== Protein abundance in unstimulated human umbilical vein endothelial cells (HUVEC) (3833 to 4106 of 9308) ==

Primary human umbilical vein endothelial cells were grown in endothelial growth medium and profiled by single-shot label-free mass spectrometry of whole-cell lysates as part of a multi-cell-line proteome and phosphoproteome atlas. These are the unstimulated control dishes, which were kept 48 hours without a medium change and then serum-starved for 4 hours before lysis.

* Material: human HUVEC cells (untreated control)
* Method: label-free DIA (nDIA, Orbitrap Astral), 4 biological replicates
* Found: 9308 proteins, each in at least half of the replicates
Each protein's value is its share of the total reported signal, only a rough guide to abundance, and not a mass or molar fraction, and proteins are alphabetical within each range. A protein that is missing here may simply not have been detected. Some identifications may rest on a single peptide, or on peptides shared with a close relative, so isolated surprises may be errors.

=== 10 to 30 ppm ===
AAMP (Angio-associated migratory cell protein) [Q13685]; ABCC4 (ATP-binding cassette sub-family C member 4) [O15439]; ABI3BP (Target of Nesh-SH3) [Q7Z7G0]; ABT1 (Activator of basal transcription 1) [Q9ULW3]; ACADS (Short-chain specific acyl-CoA dehydrogenase, mitochondrial) [P16219]; ACE (Angiotensin-converting enzyme) [P12821]; ACSF3 (Malonate--CoA ligase ACSF3, mitochondrial) [Q4G176]; ADPGK (ADP-dependent glucokinase) [Q9BRR6]; AKT3 (RAC-gamma serine/threonine-protein kinase) [Q9Y243]; ANAPC16 (Anaphase-promoting complex subunit 16) [Q96DE5]; ANO6 (Anoctamin-6) [Q4KMQ2]; APBB2 (Amyloid beta precursor protein binding family B member 2) [Q92870]; APOO (MICOS complex subunit MIC26) [Q9BUR5]; ARAF (Serine/threonine-protein kinase A-Raf) [P10398]; ARHGAP35 (Rho GTPase-activating protein 35) [Q9NRY4]; ARL6IP1 (ADP-ribosylation factor-like protein 6-interacting protein 1) [Q15041]; ATL2 (Atlastin-2) [Q8NHH9]; BABAM1 (BRISC and BRCA1-A complex member 1) [Q9NWV8].
BAG5 (BAG family molecular chaperone regulator 5) [Q9UL15]; BCKDHA (2-oxoisovalerate dehydrogenase subunit alpha, mitochondrial) [P12694]; BCKDK (Branched-chain alpha-ketoacid dehydrogenase kinase) [O14874]; BLOC1S2 (Biogenesis of lysosome-related organelles complex 1 subunit 2) [Q6QNY1]; BRCC3 (Lys-63-specific deubiquitinase BRCC36) [P46736]; C14orf119 (Uncharacterized protein C14orf119) [Q9NWQ9]; C15orf40 (UPF0235 protein C15orf40) [Q8WUR7]; CACNA2D1 (Voltage-dependent calcium channel subunit alpha-2/delta-1) [P54289]; CACNA2D2 (Voltage-dependent calcium channel subunit alpha-2/delta-2) [Q9NY47]; CAMSAP2 (Calmodulin-regulated spectrin-associated protein 2) [Q08AD1]; CCDC51 (Mitochondrial potassium channel) [Q96ER9]; CCDC86 (Coiled-coil domain-containing protein 86) [Q9H6F5]; CCDC9 (Coiled-coil domain-containing protein 9) [Q9Y3X0]; CCZ1B/CCZ1 (Vacuolar fusion protein CCZ1 homolog B) [P86790]; CDC123 (Translation initiation factor eIF2 assembly protein) [O75794]; CDC40 (Pre-mRNA-processing factor 17) [O60508]; CDK4 (Cyclin-dependent kinase 4) [P11802]; CHD1 (Chromodomain-helicase-DNA-binding protein 1) [O14646].
CHD2 (Chromodomain-helicase-DNA-binding protein 2) [O14647]; CHMP6 (Charged multivesicular body protein 6) [Q96FZ7]; CHRDL2 (Chordin-like protein 2) [Q6WN34]; CLASP2 (CLIP-associating protein 2) [O75122]; CLCN7 (H(+)/Cl(-) exchange transporter 7) [P51798]; CLDN11 (Claudin-11) [O75508]; CMC2 (COX assembly mitochondrial protein 2 homolog) [Q9NRP2]; CNTNAP1 (Contactin-associated protein 1) [P78357]; COG3 (Conserved oligomeric Golgi complex subunit 3) [Q96JB2]; COMMD1 (COMM domain-containing protein 1) [Q8N668]; COMMD3 (COMM domain-containing protein 3) [Q9UBI1]; CPNE2 (Copine-2) [Q96FN4]; CROCC (Rootletin) [Q5TZA2]; CRYL1 (Lambda-crystallin homolog) [Q9Y2S2]; CSNK1D (Casein kinase I isoform delta) [P48730]; CTSL (Procathepsin L) [P07711]; CYBC1 (Cytochrome b-245 chaperone 1) [Q9BQA9]; CYTH2 (Cytohesin-2) [Q99418].
DCTN5 (Dynactin subunit 5) [Q9BTE1]; DCUN1D5 (DCN1-like protein 5) [Q9BTE7]; DDX20 (Probable ATP-dependent RNA helicase DDX20) [Q9UHI6]; DDX24 (ATP-dependent RNA helicase DDX24) [Q9GZR7]; DDX52 (Probable ATP-dependent RNA helicase DDX52) [Q9Y2R4]; DHX16 (Pre-mRNA-splicing factor ATP-dependent RNA helicase DHX16) [O60231]; DNAJC1 (DnaJ homolog subfamily C member 1) [Q96KC8]; DPY19L1 (Protein C-mannosyl-transferase DPY19L1) [Q2PZI1]; DUSP12 (Dual specificity protein phosphatase 12) [Q9UNI6]; ECHDC1 (Ethylmalonyl-CoA decarboxylase) [Q9NTX5]; EGLN1 (Egl nine homolog 1) [Q9GZT9]; ELMO1 (Engulfment and cell motility protein 1) [Q92556]; EML1 (Echinoderm microtubule-associated protein-like 1) [O00423]; EPHB4 (Ephrin type-B receptor 4) [P54760]; ERBIN (Erbin) [Q96RT1]; ERCC2 (General transcription and DNA repair factor IIH helicase subunit XPD) [P18074]; ETFDH (Electron transfer flavoprotein-ubiquinone oxidoreductase, mitochondrial) [Q16134]; EXOSC1 (Exosome complex component CSL4) [Q9Y3B2].
FADS2 (Acyl-CoA 6-desaturase) [O95864]; FADS3 (Fatty acid desaturase 3) [Q9Y5Q0]; FASTKD5 (FAST kinase domain-containing protein 5, mitochondrial) [Q7L8L6]; FBN1 (Fibrillin-1) [P35555]; FDFT1 (Squalene synthase) [P37268]; FDX1 (Adrenodoxin, mitochondrial) [P10109]; FECH (Ferrochelatase, mitochondrial) [P22830]; FEZ2 (Fasciculation and elongation protein zeta-2) [Q9UHY8]; FKBP14 (Peptidyl-prolyl cis-trans isomerase FKBP14) [Q9NWM8]; FN3KRP (Ketosamine-3-kinase) [Q9HA64]; FNBP4 (Formin-binding protein 4) [Q8N3X1]; FRG1 (Protein FRG1) [Q14331]; FRMD8 (FERM domain-containing protein 8) [Q9BZ67]; FUT8 (Alpha-(1,6)-fucosyltransferase) [Q9BYC5]; GALK2 (N-acetylgalactosamine kinase) [Q01415]; GAS6 (Growth arrest-specific protein 6) [Q14393]; GGPS1 (Geranylgeranyl pyrophosphate synthase) [O95749]; GJA1 (Gap junction alpha-1 protein) [P17302].
GOLGA4 (Golgin subfamily A member 4) [Q13439]; GOSR1 (Golgi SNAP receptor complex member 1) [O95249]; GPATCH4 (G patch domain-containing protein 4) [Q5T3I0]; GPHN (Gephyrin) [Q9NQX3]; GTF3C3 (General transcription factor 3C polypeptide 3) [Q9Y5Q9]; H3-3A (Histone H3.3) [P84243]; HACL1 (2-hydroxyacyl-CoA lyase 1) [Q9UJ83]; HCFC2 (Host cell factor 2) [Q9Y5Z7]; HDHD2 (Haloacid dehalogenase-like hydrolase domain-containing protein 2) [Q9H0R4]; IL16 (Pro-interleukin-16) [Q14005]; INTS1 (Integrator complex subunit 1) [Q8N201]; IQCA1 (Dynein regulatory complex protein 11) [Q86XH1]; IRF2BP1 (Interferon regulatory factor 2-binding protein 1) [Q8IU81]; ITGB3 (Integrin beta-3) [P05106]; KDELR2 (ER lumen protein-retaining receptor 2) [P33947]; KEAP1 (Kelch-like ECH-associated protein 1) [Q14145]; KIAA0319L (Dyslexia-associated protein KIAA0319-like protein) [Q8IZA0]; KIF1A (Kinesin-like protein KIF1A) [Q12756].
KNTC1 (Kinetochore-associated protein 1) [P50748]; KRT13 (Keratin, type I cytoskeletal 13) [P13646]; L2HGDH (L-2-hydroxyglutarate dehydrogenase, mitochondrial) [Q9H9P8]; LAMA4 (Laminin subunit alpha-4) [Q16363]; LAMB2 (Laminin subunit beta-2) [P55268]; LAMTOR2 (Ragulator complex protein LAMTOR2) [Q9Y2Q5]; LIG1 (DNA ligase 1) [P18858]; LIX1L (LIX1-like protein) [Q8IVB5]; LRCH3 (DISP complex protein LRCH3) [Q96II8]; MAD1L1 (Mitotic spindle assembly checkpoint protein MAD1) [Q9Y6D9]; MAP4K2 (Mitogen-activated protein kinase kinase kinase kinase 2) [Q12851]; MAP4K5 (Mitogen-activated protein kinase kinase kinase kinase 5) [Q9Y4K4]; MCCC1 (Methylcrotonoyl-CoA carboxylase subunit alpha, mitochondrial) [Q96RQ3]; MED20 (Mediator of RNA polymerase II transcription subunit 20) [Q9H944]; MEF2D (Myocyte-specific enhancer factor 2D) [Q14814]; MFAP2 (Microfibrillar-associated protein 2) [P55001]; MIA2 (Melanoma inhibitory activity protein 2) [Q96PC5]; MLH1 (DNA mismatch repair protein Mlh1) [P40692].
MMP1 (Interstitial collagenase) [P03956]; MOSPD2 (Motile sperm domain-containing protein 2) [Q8NHP6]; MRFAP1 (MORF4 family-associated protein 1) [Q9Y605]; MRM3 (rRNA methyltransferase 3, mitochondrial) [Q9HC36]; MROH1 (Maestro heat-like repeat-containing protein family member 1) [Q8NDA8]; MRPL13 (Large ribosomal subunit protein uL13m) [Q9BYD1]; MRPS25 (Small ribosomal subunit protein mS25) [P82663]; MRPS6 (Small ribosomal subunit protein bS6m) [P82932]; MT-ND2 (NADH-ubiquinone oxidoreductase chain 2) [P03891]; MTG1 (Mitochondrial ribosome-associated GTPase 1) [Q9BT17]; MTM1 (Myotubularin) [Q13496]; MVK (Mevalonate kinase) [Q03426]; MYCBP2 (E3 ubiquitin-protein ligase MYCBP2) [O75592]; MYO18A (Unconventional myosin-XVIIIa) [Q92614]; MYO9A (Unconventional myosin-IXa) [B2RTY4]; NAGA (Alpha-N-acetylgalactosaminidase) [P17050]; NAV1 (Neuron navigator 1) [Q8NEY1]; NCKIPSD (NCK-interacting protein with SH3 domain) [Q9NZQ3].
NECAP1 (Adaptin ear-binding coat-associated protein 1) [Q8NC96]; NF2 (Merlin) [P35240]; NFIB (Nuclear factor 1 B-type) [O00712]; NFIC (Nuclear factor 1 C-type) [P08651]; NFYC (Nuclear transcription factor Y subunit gamma) [Q13952]; NGLY1 (Peptide-N(4)-(N-acetyl-beta-glucosaminyl)asparagine amidase) [Q96IV0]; NOP9 (Nucleolar protein 9) [Q86U38]; NPEPL1 (Probable aminopeptidase NPEPL1) [Q8NDH3]; NRCAM (Neuronal cell adhesion molecule) [Q92823]; NRP1 (Neuropilin-1) [O14786]; NUDCD3 (NudC domain-containing protein 3) [Q8IVD9]; NUDT1 (Oxidized purine nucleoside triphosphate hydrolase) [P36639]; OAS3 (2'-5'-oligoadenylate synthase 3) [Q9Y6K5]; ORC4 (Origin recognition complex subunit 4) [O43929]; ORMDL1 (ORM1-like protein 1) [Q9P0S3]; OSBPL3 (Oxysterol-binding protein-related protein 3) [Q9H4L5]; OVCA2 (Esterase OVCA2) [Q8WZ82]; PBRM1 (Protein polybromo-1) [Q86U86].
PCCA (Propionyl-CoA carboxylase alpha chain, mitochondrial) [P05165]; PEAK1 (Inactive tyrosine-protein kinase PEAK1) [Q9H792]; PEX3 (Peroxisomal biogenesis factor 3) [P56589]; PGK2 (Phosphoglycerate kinase 2) [P07205]; PHAX (Phosphorylated adapter RNA export protein) [Q9H814]; PNKP (Bifunctional polynucleotide phosphatase/kinase) [Q96T60]; POLR1B (DNA-directed RNA polymerase I subunit RPA2) [Q9H9Y6]; PPFIA1 (Liprin-alpha-1) [Q13136]; PPIF (Peptidyl-prolyl cis-trans isomerase F, mitochondrial) [P30405]; PPM1B (Protein phosphatase 1B) [O75688]; PPP2R1B (Serine/threonine-protein phosphatase 2A 65 kDa regulatory subunit A beta isoform) [P30154]; PPP2R5A (Serine/threonine-protein phosphatase 2A 56 kDa regulatory subunit alpha isoform) [Q15172]; PPP3CC (Serine/threonine-protein phosphatase 2B catalytic subunit gamma isoform) [P48454]; PPP6R1 (Serine/threonine-protein phosphatase 6 regulatory subunit 1) [Q9UPN7]; PPWD1 (Peptidylprolyl isomerase domain and WD repeat-containing protein 1) [Q96BP3]; PRKAB1 (5'-AMP-activated protein kinase subunit beta-1) [Q9Y478]; PRNP (Major prion protein) [P04156]; PRR15 (Proline-rich protein 15) [Q8IV56].
PRXL2B (Prostamide/prostaglandin F synthase) [Q8TBF2]; PTPRB (Receptor-type tyrosine-protein phosphatase beta) [P23467]; PTPRK (Receptor-type tyrosine-protein phosphatase kappa) [Q15262]; PTX3 (Pentraxin-related protein PTX3) [P26022]; PWP1 (Periodic tryptophan protein 1 homolog) [Q13610]; QNG1 (Queuosine 5'-phosphate N-glycosylase/hydrolase) [Q5T6V5]; RAB11FIP5 (Rab11 family-interacting protein 5) [Q9BXF6]; RAB43 (Ras-related protein Rab-43) [Q86YS6]; RABEP1 (Rab GTPase-binding effector protein 1) [Q15276]; RAPGEF2 (Rap guanine nucleotide exchange factor 2) [Q9Y4G8]; RASIP1 (Ras-interacting protein 1) [Q5U651]; RBBP5 (Retinoblastoma-binding protein 5) [Q15291]; RBM19 (Probable RNA-binding protein 19) [Q9Y4C8]; RBPMS (RNA-binding protein with multiple splicing) [Q93062]; RGS10 (Regulator of G-protein signaling 10) [O43665]; RMC1 (Regulator of MON1-CCZ1 complex) [Q96DM3]; RNF14 (E3 ubiquitin-protein ligase RNF14) [Q9UBS8]; RNF181 (E3 ubiquitin-protein ligase RNF181) [Q9P0P0].
RNF185 (E3 ubiquitin-protein ligase RNF185) [Q96GF1]; RPRD2 (Regulation of nuclear pre-mRNA domain-containing protein 2) [Q5VT52]; RRP7A (Ribosomal RNA-processing protein 7 homolog A) [Q9Y3A4]; RSF1 (Remodeling and spacing factor 1) [Q96T23]; SAAL1 (Protein SAAL1) [Q96ER3]; SCAF8 (SR-related and CTD-associated factor 8) [Q9UPN6]; SCFD2 (Sec1 family domain-containing protein 2) [Q8WU76]; SCLY (Selenocysteine lyase) [Q96I15]; SERPINB2 (Plasminogen activator inhibitor 2) [P05120]; SHARPIN (Sharpin) [Q9H0F6]; SLC25A19 (Mitochondrial thiamine pyrophosphate carrier) [Q9HC21]; SLIT1 (Slit homolog 1 protein) [O75093]; SLX9 (Ribosome biogenesis protein SLX9 homolog) [Q9NSI2]; SNRNP27 (U4/U6.U5 small nuclear ribonucleoprotein 27 kDa protein) [Q8WVK2]; SRPX2 (Sushi repeat-containing protein SRPX2) [O60687]; SSH3 (Protein phosphatase Slingshot homolog 3) [Q8TE77]; STAMBP (STAM-binding protein) [O95630]; STAT5B (Signal transducer and activator of transcription 5B) [P51692].
STK3 (Serine/threonine-protein kinase 3) [Q13188]; STK38 (Serine/threonine-protein kinase 38) [Q15208]; STK38L (Serine/threonine-protein kinase 38-like) [Q9Y2H1]; STX8 (Syntaxin-8) [Q9UNK0]; SUGP1 (SURP and G-patch domain-containing protein 1) [Q8IWZ8]; SURF1 (Surfeit locus protein 1) [Q15526]; SYNGR1 (Synaptogyrin-1) [O43759]; TACC2 (Transforming acidic coiled-coil-containing protein 2) [O95359]; TANGO2 (Transport and Golgi organization protein 2 homolog) [Q6ICL3]; TAOK2 (Serine/threonine-protein kinase TAO2) [Q9UL54]; TBC1D22A (TBC1 domain family member 22A) [Q8WUA7]; TBC1D4 (TBC1 domain family member 4) [O60343]; TCAF1 (TRPM8 channel-associated factor 1) [Q9Y4C2]; TCEAL4 (Transcription elongation factor A protein-like 4) [Q96EI5]; TFCP2 (Alpha-globin transcription factor CP2) [Q12800]; TFIP11 (Tuftelin-interacting protein 11) [Q9UBB9]; TGFB1 (Transforming growth factor beta-1 proprotein) [P01137]; THUMPD3 (tRNA (guanine(6)-N(2))-methyltransferase THUMP3) [Q9BV44].
TIMP1 (Metalloproteinase inhibitor 1) [P01033]; TMED8 (Protein TMED8) [Q6PL24]; TMEM245 (Transmembrane protein 245) [Q9H330]; TMEM256 (Transmembrane protein 256) [Q8N2U0]; TMEM70 (Transmembrane protein 70, mitochondrial) [Q9BUB7]; TMEM97 (Sigma intracellular receptor 2) [Q5BJF2]; TNFRSF10B (Tumor necrosis factor receptor superfamily member 10B) [O14763]; TOR1B (Torsin-1B) [O14657]; TOR4A (Torsin-4A) [Q9NXH8]; TP53BP2 (Apoptosis-stimulating of p53 protein 2) [Q13625]; TP53I11 (Tumor protein p53-inducible protein 11) [O14683]; TRIM16 (Tripartite motif-containing protein 16) [O95361]; TRIM3 (Tripartite motif-containing protein 3) [O75382]; TRIM4 (E3 ubiquitin-protein ligase TRIM4) [Q9C037]; TRIM56 (E3 ubiquitin-protein ligase TRIM56) [Q9BRZ2]; TRIM65 (E3 ubiquitin-protein ligase TRIM65) [Q6PJ69]; TSEN34 (tRNA-splicing endonuclease subunit Sen34) [Q9BSV6]; TWSG1 (Twisted gastrulation protein homolog 1) [Q9GZX9].
TXNDC9 (Thioredoxin domain-containing protein 9) [O14530]; UBAP1 (Ubiquitin-associated protein 1) [Q9NZ09]; UBE2H (Ubiquitin-conjugating enzyme E2 H) [P62256]; USP19 (Ubiquitin carboxyl-terminal hydrolase 19) [O94966]; USP3 (Ubiquitin carboxyl-terminal hydrolase 3) [Q9Y6I4]; UTP11 (Probable U3 small nucleolar RNA-associated protein 11) [Q9Y3A2]; VWA8 (von Willebrand factor A domain-containing protein 8) [A3KMH1]; WDR45B (WD repeat domain phosphoinositide-interacting protein 3) [Q5MNZ6]; WDR70 (WD repeat-containing protein 70) [Q9NW82]; WDR74 (WD repeat-containing protein 74) [Q6RFH5]; WDR75 (WD repeat-containing protein 75) [Q8IWA0]; WRNIP1 (ATPase WRNIP1) [Q96S55]; XAB2 (Pre-mRNA-splicing factor SYF1) [Q9HCS7]; XPNPEP3 (Xaa-Pro aminopeptidase 3) [Q9NQH7]; YIPF4 (Protein YIPF4) [Q9BSR8]; YTHDC2 (3'-5' RNA helicase YTHDC2) [Q9H6S0]; YY1 (Transcriptional repressor protein YY1) [P25490]; ZC2HC1A (Zinc finger C2HC domain-containing protein 1A) [Q96GY0].
ZFYVE19 (Abscission/NoCut checkpoint regulator) [Q96K21]; ZMIZ2 (Zinc finger MIZ domain-containing protein 2) [Q8NF64]; ZMYND8 (MYND-type zinc finger-containing chromatin reader ZMYND8) [Q9ULU4]; ZZEF1 (Zinc finger ZZ-type and EF-hand domain-containing protein 1) [O43149].